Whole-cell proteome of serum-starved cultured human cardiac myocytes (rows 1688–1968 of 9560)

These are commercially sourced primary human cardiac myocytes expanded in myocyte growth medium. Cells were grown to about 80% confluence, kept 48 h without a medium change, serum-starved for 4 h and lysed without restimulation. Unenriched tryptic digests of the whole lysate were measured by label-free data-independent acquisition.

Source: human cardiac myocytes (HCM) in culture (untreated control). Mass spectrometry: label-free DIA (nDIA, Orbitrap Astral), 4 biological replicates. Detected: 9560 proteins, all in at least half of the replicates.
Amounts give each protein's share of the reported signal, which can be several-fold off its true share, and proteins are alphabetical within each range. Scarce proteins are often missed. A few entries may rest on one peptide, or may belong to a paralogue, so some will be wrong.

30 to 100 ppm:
Gene	Accession	Protein name
ABCD3	P28288	ATP-binding cassette sub-family D member 3
ABCF2	Q9UG63	ATP-binding cassette sub-family F member 2
ABHD10	Q9NUJ1	Palmitoyl-protein thioesterase ABHD10, mitochondrial
ACAA1	P09110	3-ketoacyl-CoA thiolase, peroxisomal
ACAD9	Q9H845	Complex I assembly factor ACAD9, mitochondrial
ACOT9	Q9Y305	Acyl-coenzyme A thioesterase 9, mitochondrial
ACSL4	O60488	Long-chain-fatty-acid--CoA ligase 4
ACTL6A	O96019	Actin-like protein 6A
ACY1	Q03154	Aminoacylase-1
AFG3L2	Q9Y4W6	Mitochondrial inner membrane m-AAA protease component AFG3L2
AGPS	O00116	Alkyldihydroxyacetonephosphate synthase, peroxisomal
AK5	Q9Y6K8	Adenylate kinase isoenzyme 5
AKR7L	Q8NHP1	Aflatoxin B1 aldehyde reductase member 4
AMDHD2	Q9Y303	N-acetylglucosamine-6-phosphate deacetylase
AMPD2	Q01433	AMP deaminase 2
ANK3	Q12955	Ankyrin-3
APOO	Q9BUR5	MICOS complex subunit MIC26
ARFGAP2	Q8N6H7	ADP-ribosylation factor GTPase-activating protein 2
ARHGEF2	Q92974	Rho guanine nucleotide exchange factor 2
ARMT1	Q9H993	Damage-control phosphatase ARMT1
ASL	P04424	Argininosuccinate lyase
ATP13A1	Q9HD20	Endoplasmic reticulum transmembrane helix translocase
ATP2B4	P23634	Plasma membrane calcium-transporting ATPase 4
ATP6V0C	P27449	V-type proton ATPase 16 kDa proteolipid subunit c
BCL2L13	Q9BXK5	Bcl-2-like protein 13
BLM	P54132	RecQ-like DNA helicase BLM
BLOC1S2	Q6QNY1	Biogenesis of lysosome-related organelles complex 1 subunit 2
BOLA2	Q9H3K6	BolA-like protein 2
BROX	Q5VW32	BRO1 domain-containing protein BROX
BTF3L4	Q96K17	Transcription factor BTF3 homolog 4
BYSL	Q13895	Bystin
CASK	O14936	Peripheral plasma membrane protein CASK
CBX5	P45973	Chromobox protein homolog 5
CCS	O14618	Copper chaperone for superoxide dismutase
CD2AP	Q9Y5K6	CD2-associated protein
CD2BP2	O95400	CD2 antigen cytoplasmic tail-binding protein 2
CDIPT	O14735	CDP-diacylglycerol--inositol 3-phosphatidyltransferase
CDK16	Q00536	Cyclin-dependent kinase 16
CDK5RAP3	Q96JB5	CDK5 regulatory subunit-associated protein 3
CEP170	Q5SW79	Centrosomal protein of 170 kDa
CHCHD2	Q9Y6H1	Coiled-coil-helix-coiled-coil-helix domain-containing protein 2
CISD2	Q8N5K1	CDGSH iron-sulfur domain-containing protein 2
CLPTM1L	Q96KA5	Lipid scramblase CLPTM1L
CLPX	O76031	ATP-dependent clpX-like chaperone, mitochondrial
CNOT1	A5YKK6	CCR4-NOT transcription complex subunit 1
COL12A1	Q99715	Collagen alpha-1(XII) chain
COL1A1	P02452	Collagen alpha-1(I) chain
COPS3	Q9UNS2	COP9 signalosome complex subunit 3
COPS7A	Q9UBW8	COP9 signalosome complex subunit 7a
COPS8	Q99627	COP9 signalosome complex subunit 8
CPSF3	Q9UKF6	Cleavage and polyadenylation specificity factor subunit 3
CPT1A	P50416	Carnitine O-palmitoyltransferase 1, liver isoform
CRK	P46108	Adapter molecule crk
CSPG4	Q6UVK1	Chondroitin sulfate proteoglycan 4
CTPS2	Q9NRF8	CTP synthase 2
CUL3	Q13618	Cullin-3
DARS2	Q6PI48	Aspartate--tRNA ligase, mitochondrial
DAZAP1	Q96EP5	DAZ-associated protein 1
DCTD	P32321	Deoxycytidylate deaminase
DCTN3	O75935	Dynactin subunit 3
DCX	O43602	Neuronal migration protein doublecortin
DDAH2	O95865	Putative hydrolase DDAH2
DDRGK1	Q96HY6	DDRGK domain-containing protein 1
DDX18	Q9NVP1	ATP-dependent RNA helicase DDX18
DDX23	Q9BUQ8	Probable ATP-dependent RNA helicase DDX23
DDX46	Q7L014	Probable ATP-dependent RNA helicase DDX46
DERA	Q9Y315	Deoxyribose-phosphate aldolase
DFFA	O00273	DNA fragmentation factor subunit alpha
DIAPH1	O60610	Protein diaphanous homolog 1
DIS3	Q9Y2L1	Exosome complex exonuclease RRP44
DLAT	P10515	Dihydrolipoyllysine-residue acetyltransferase component of pyruvate dehydrogenase complex, mitochondrial
DNAJB4	Q9UDY4	DnaJ homolog subfamily B member 4
DRAP1	Q14919	Dr1-associated corepressor
ECI1	P42126	Enoyl-CoA delta isomerase 1, mitochondrial
EDC4	Q6P2E9	Enhancer of mRNA-decapping protein 4
ELP3	Q9H9T3	Elongator complex protein 3
EMC2	Q15006	ER membrane protein complex subunit 2
EMC3	Q9P0I2	ER membrane protein complex subunit 3
ERAP1	Q9NZ08	Endoplasmic reticulum aminopeptidase 1
EXOC4	Q96A65	Exocyst complex component 4
FAM162A	Q96A26	Protein FAM162A
FTL	P02792	Ferritin light chain
FTSJ3	Q8IY81	pre-rRNA 2'-O-ribose RNA methyltransferase FTSJ3
FUNDC2	Q9BWH2	FUN14 domain-containing protein 2
GBF1	Q92538	Golgi-specific brefeldin A-resistance guanine nucleotide exchange factor 1
GCA	P28676	Grancalcin
GLRX5	Q86SX6	Glutaredoxin-related protein 5, mitochondrial
GLTP	Q9NZD2	Glycolipid transfer protein
GLYR1	Q49A26	Cytokine-like nuclear factor N-PAC
GMPPA	Q96IJ6	Mannose-1-phosphate guanylyltransferase regulatory subunit alpha
GNL1	P36915	Guanine nucleotide-binding protein-like 1
GPS1	Q13098	COP9 signalosome complex subunit 1
GPX4	P36969	Phospholipid hydroperoxide glutathione peroxidase GPX4
GSDMD	P57764	Gasdermin-D
GTF2F2	P13984	General transcription factor IIF subunit 2
GTPBP4	Q9BZE4	GTP-binding protein 4
GYG1	P46976	Glycogenin-1
HK2	P52789	Hexokinase-2
HMGN1	P05114	Non-histone chromosomal protein HMG-14
HPCAL1	P37235	Hippocalcin-like protein 1
HS1BP3	Q53T59	HCLS1-binding protein 3
HSPBP1	Q9NZL4	Hsp70-binding protein 1
IGBP1	P78318	Immunoglobulin-binding protein 1
ITGA5	P08648	Integrin alpha-5
IVD	P26440	Isovaleryl-CoA dehydrogenase, mitochondrial
IWS1	Q96ST2	Protein IWS1 homolog
KDELR1	P24390	ER lumen protein-retaining receptor 1
KIF2A	O00139	Kinesin-like protein KIF2A
KPNA1	P52294	Importin subunit alpha-5
KRT35	Q92764	Keratin, type I cuticular Ha5
KYAT3	Q6YP21	Kynurenine--oxoglutarate transaminase 3
LACTB	P83111	Serine beta-lactamase-like protein LACTB, mitochondrial
LAMC1	P11047	Laminin subunit gamma-1
LBR	Q14739	Delta(14)-sterol reductase LBR
LETM1	O95202	Mitochondrial proton/calcium exchanger protein
LSM7	Q9UK45	U6 snRNA-associated Sm-like protein LSm7
LYPLA2	O95372	Acyl-protein thioesterase 2
LZIC	Q8WZA0	Protein LZIC
MAN2C1	Q9NTJ4	Alpha-mannosidase 2C1
MAP2K1	Q02750	Dual specificity mitogen-activated protein kinase kinase 1
MAP2K2	P36507	Dual specificity mitogen-activated protein kinase kinase 2
METAP2	P50579	Methionine aminopeptidase 2
MFF	Q9GZY8	Mitochondrial fission factor
MICAL1	Q8TDZ2	[F-actin]-monooxygenase MICAL1
MINPP1	Q9UNW1	Multiple inositol polyphosphate phosphatase 1
MOV10	Q9HCE1	Helicase MOV-10
MPZL1	O95297	Myelin protein zero-like protein 1
MRPL19	P49406	Large ribosomal subunit protein bL19m
MRPL21	Q7Z2W9	Large ribosomal subunit protein bL21m
MRPS34	P82930	Small ribosomal subunit protein mS34
MTCH1	Q9NZJ7	Mitochondrial carrier homolog 1
MTHFD1L	Q6UB35	Monofunctional C1-tetrahydrofolate synthase, mitochondrial
NAPRT	Q6XQN6	Nicotinate phosphoribosyltransferase
NDRG3	Q9UGV2	Protein NDRG3
NDUFA12	Q9UI09	NADH dehydrogenase [ubiquinone] 1 alpha subcomplex subunit 12
NDUFB3	O43676	NADH dehydrogenase [ubiquinone] 1 beta subcomplex subunit 3
NDUFB9	Q9Y6M9	NADH dehydrogenase [ubiquinone] 1 beta subcomplex subunit 9
NDUFC2	O95298	NADH dehydrogenase [ubiquinone] 1 subunit C2
NEMF	O60524	Ribosome quality control complex subunit NEMF
NOC2L	Q9Y3T9	Nucleolar complex protein 2 homolog
NPLOC4	Q8TAT6	Nuclear protein localization protein 4 homolog
NUCKS1	Q9H1E3	Nuclear ubiquitous casein and cyclin-dependent kinase substrate 1
NUMB	P49757	Protein numb homolog
NUP155	O75694	Nuclear pore complex protein Nup155
NUP205	Q92621	Nuclear pore complex protein Nup205
OGDH	Q02218	2-oxoglutarate dehydrogenase complex component E1
OTUD6B	Q8N6M0	Deubiquitinase OTUD6B
P3H3	Q8IVL6	Prolyl 3-hydroxylase 3
PAIP1	Q9H074	Polyadenylate-binding protein-interacting protein 1
PARP4	Q9UKK3	Protein mono-ADP-ribosyltransferase PARP4
PDLIM4	P50479	PDZ and LIM domain protein 4
PFDN4	Q9NQP4	Prefoldin subunit 4
PHOX2B	Q99453	Paired mesoderm homeobox protein 2B
PIH1D1	Q9NWS0	PIH1 domain-containing protein 1
PML	P29590	Protein PML
PMM2	O15305	Phosphomannomutase 2
PMPCB	O75439	Mitochondrial-processing peptidase subunit beta
PMVK	Q15126	Phosphomevalonate kinase
POFUT2	Q9Y2G5	GDP-fucose protein O-fucosyltransferase 2
POGLUT3	Q7Z4H8	Protein O-glucosyltransferase 3
POLDIP2	Q9Y2S7	Polymerase delta-interacting protein 2
POLDIP3	Q9BY77	Polymerase delta-interacting protein 3
POLR1C	O15160	DNA-directed RNA polymerases I and III subunit RPAC1
POLR2B	P30876	DNA-directed RNA polymerase II subunit RPB2
PON2	Q15165	Serum paraoxonase/arylesterase 2
PPIH	O43447	Peptidyl-prolyl cis-trans isomerase H
PPP1R9A	Q9ULJ8	Neurabin-1
PPP4C	P60510	Serine/threonine-protein phosphatase 4 catalytic subunit
PPP4R1	Q8TF05	Serine/threonine-protein phosphatase 4 regulatory subunit 1
PPP5C	P53041	Serine/threonine-protein phosphatase 5
PREP	P48147	Prolyl endopeptidase
PRKAA1	Q13131	5'-AMP-activated protein kinase catalytic subunit alpha-1
PRKAG1	P54619	5'-AMP-activated protein kinase subunit gamma-1
PRKAR2B	P31323	cAMP-dependent protein kinase type II-beta regulatory subunit
PRPF40A	O75400	Pre-mRNA-processing factor 40 homolog A
PRPSAP1	Q14558	Phosphoribosyl pyrophosphate synthase-associated protein 1
PTGFRN	Q9P2B2	Prostaglandin F2 receptor negative regulator
PTGIS	Q16647	Prostacyclin synthase
PTK2	Q05397	Focal adhesion kinase 1
PTPN11	Q06124	Tyrosine-protein phosphatase non-receptor type 11
QTRT1	Q9BXR0	Queuine tRNA-ribosyltransferase catalytic subunit 1
RAB32	Q13637	Ras-related protein Rab-32
RAB34	Q9BZG1	Ras-related protein Rab-34
RAB5B	P61020	Ras-related protein Rab-5B
RAB6A	P20340	Ras-related protein Rab-6A
RABL6	Q3YEC7	Rab-like protein 6
RAD50	Q92878	DNA repair protein RAD50
RAI14	Q9P0K7	Ankycorbin
RANBP3	Q9H6Z4	Ran-binding protein 3
RAP1A	P62834	Ras-related protein Rap-1A
RBBP4	Q09028	Histone-binding protein RBBP4
RBBP8	Q99708	DNA endonuclease RBBP8
RBM3	P98179	RNA-binding protein 3
RCC2	Q9P258	Protein RCC2
RER1	O15258	Protein RER1
RFC2	P35250	Replication factor C subunit 2
RIC8A	Q9NPQ8	Chaperone Ric-8A
RIDA	P52758	2-iminobutanoate/2-iminopropanoate deaminase
ROCK2	O75116	Rho-associated protein kinase 2
RPF2	Q9H7B2	Ribosome production factor 2 homolog
RPS6KA3	P51812	Ribosomal protein S6 kinase alpha-3
RRAGB	Q5VZM2	Ras-related GTP-binding protein B
RRAS2	P62070	Ras-related protein R-Ras2
RRP12	Q5JTH9	RRP12-like protein
RTCA	O00442	RNA 3'-terminal phosphate cyclase
SAE1	Q9UBE0	SUMO-activating enzyme subunit 1
SAMM50	Q9Y512	Sorting and assembly machinery component 50 homolog
SAP30BP	Q9UHR5	SAP30-binding protein
SART3	Q15020	Spliceosome associated factor 3, U4/U6 recycling protein
SEC61A2	Q9H9S3	Protein transport protein Sec61 subunit alpha isoform 2
SEPHS1	P49903	Selenide, water dikinase 1
SET	Q01105	Protein SET
SH3GLB1	Q9Y371	Endophilin-B1
SKIC8	Q9GZS3	Superkiller complex protein 8
SLC25A12	O75746	Electrogenic aspartate/glutamate antiporter SLC25A12, mitochondrial
SLC27A4	Q6P1M0	Long-chain fatty acid transport protein 4
SLK	Q9H2G2	STE20-like serine/threonine-protein kinase
SMARCC1	Q92922	SWI/SNF complex subunit SMARCC1
SMC4	Q9NTJ3	Structural maintenance of chromosomes protein 4
SMCHD1	A6NHR9	Structural maintenance of chromosomes flexible hinge domain-containing protein 1
SNAP23	O00161	Synaptosomal-associated protein 23
SNRNP40	Q96DI7	U5 small nuclear ribonucleoprotein 40 kDa protein
SNRPB2	P08579	U2 small nuclear ribonucleoprotein B''
SNRPC	P09234	U1 small nuclear ribonucleoprotein C
SNRPF	P62306	Small nuclear ribonucleoprotein F
SNX17	Q15036	Sorting nexin-17
SPAG9	O60271	C-Jun-amino-terminal kinase-interacting protein 4
SRA1	Q9HD15	Steroid receptor RNA activator 1
SRPRA	P08240	Signal recognition particle receptor subunit alpha
SRSF11	Q05519	Serine/arginine-rich splicing factor 11
STIM1	Q13586	Stromal interaction molecule 1
STING1	Q86WV6	Stimulator of interferon genes protein
STK39	Q9UEW8	STE20/SPS1-related proline-alanine-rich protein kinase
SUMO1	P63165	Small ubiquitin-related modifier 1
SWAP70	Q9UH65	Switch-associated protein 70
TAX1BP3	O14907	Tax1-binding protein 3
TBC1D15	Q8TC07	TBC1 domain family member 15
TCIRG1	Q13488	V-type proton ATPase 116 kDa subunit a 3
TCOF1	Q13428	Treacle protein
TIMM13	Q9Y5L4	Mitochondrial import inner membrane translocase subunit Tim13
TIMM50	Q3ZCQ8	Mitochondrial import inner membrane translocase subunit TIM50
TIMP1	P01033	Metalloproteinase inhibitor 1
TJP1	Q07157	Tight junction protein 1
TM9SF4	Q92544	Transmembrane 9 superfamily member 4
TMEM106B	Q9NUM4	Transmembrane protein 106B
TMEM258	P61165	Dolichyl-diphosphooligosaccharide--protein glycosyltransferase subunit TMEM258
TMEM263	Q8WUH6	Transmembrane protein 263
TMEM30A	Q9NV96	Cell cycle control protein 50A
TMEM97	Q5BJF2	Sigma intracellular receptor 2
TMX4	Q9H1E5	Thioredoxin-related transmembrane protein 4
TOLLIP	Q9H0E2	Toll-interacting protein
TRAPPC3	O43617	Trafficking protein particle complex subunit 3
TRIP10	Q15642	Cdc42-interacting protein 4
TRMT10C	Q7L0Y3	tRNA methyltransferase 10 homolog C
TSFM	P43897	Elongation factor Ts, mitochondrial
TSNAX	Q99598	Translin-associated protein X
TTC21A	Q8NDW8	Tetratricopeptide repeat protein 21A
TTLL12	Q14166	Tubulin--tyrosine ligase-like protein 12
TXLNA	P40222	Alpha-taxilin
UBA3	Q8TBC4	NEDD8-activating enzyme E1 catalytic subunit
UBE2O	Q9C0C9	(E3-independent) E2 ubiquitin-conjugating enzyme
UBQLN1	Q9UMX0	Ubiquilin-1
UFC1	Q9Y3C8	Ubiquitin-fold modifier-conjugating enzyme 1
UQCR11	O14957	Cytochrome b-c1 complex subunit 10
UQCRQ	O14949	Cytochrome b-c1 complex subunit 8
USP39	Q53GS9	Ubiquitin carboxyl-terminal hydrolase 39
VAPB	O95292	Vesicle-associated membrane protein-associated protein B/C
VPS26B	Q4G0F5	Vacuolar protein sorting-associated protein 26B
WASF2	Q9Y6W5	Actin-binding protein WASF2
WASH3P/WASH2P	C4AMC7	Putative WAS protein family homolog 3
WBP2	Q969T9	WW domain-binding protein 2
WDFY1	Q8IWB7	WD repeat and FYVE domain-containing protein 1
WIPF1	O43516	WAS/WASL-interacting protein family member 1
XPO5	Q9HAV4	Exportin-5
XPO7	Q9UIA9	Exportin-7
XPOT	O43592	Exportin-T
YIF1A	O95070	Protein YIF1A
YIPF4	Q9BSR8	Protein YIPF4
YTHDF3	Q7Z739	YTH domain-containing family protein 3
ZC3H15	Q8WU90	Zinc finger CCCH domain-containing protein 15
ZC3HAV1	Q7Z2W4	Zinc finger CCCH-type antiviral protein 1